BT_3446 Cell division protein FtsQ, Bacteroides thetaiotaomicron

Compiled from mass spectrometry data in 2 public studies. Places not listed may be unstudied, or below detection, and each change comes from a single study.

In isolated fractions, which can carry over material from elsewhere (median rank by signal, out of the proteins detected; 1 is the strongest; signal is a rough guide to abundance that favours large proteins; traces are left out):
cultured cells, membranes	no. 860 of 3200 (1 study)

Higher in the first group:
BT1221 (G6PDH) deletion vs wild type, in whole cells of Bacteroides thetaiotaomicron VPI-5482: 1.5-fold (n=6)
rokA (glucokinase) deletion vs wild type, in whole cells of Bacteroides thetaiotaomicron VPI-5482: 2.9-fold (n=5)
rokA deletion in ppGpp0 background vs ppGpp0 alone, in whole cells of Bacteroides thetaiotaomicron VPI-5482: 1.5-fold (n=6)